# LOC100805443 – Uncharacterized protein in Glycine max

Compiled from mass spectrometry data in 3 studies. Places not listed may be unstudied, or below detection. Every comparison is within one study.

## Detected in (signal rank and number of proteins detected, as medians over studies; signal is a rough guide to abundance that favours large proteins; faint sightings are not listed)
root — rank 1300 of 5500 (1 study)
leaf — rank 3100 of 7200 (1 study)
radicle — rank 2100 of 3100 (1 study)